Title: siae (Sialate O-acetylesterase precursor), Danio rerio

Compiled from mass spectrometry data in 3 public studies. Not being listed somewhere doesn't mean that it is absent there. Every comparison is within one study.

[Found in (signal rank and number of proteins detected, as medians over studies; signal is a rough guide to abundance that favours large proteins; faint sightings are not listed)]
  PAC2 cells	no. 1100 of 6400 (1 study)
  embryo	no. 1100 of 3800 (1 study)
  atrium	no. 3600 of 5300 (1 study)

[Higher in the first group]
  zebrafish PAC2 embryonic cell line cultured cells | day 28 (late stationary phase) vs day 4 (early exponential phase) | 1.9-fold (n=3)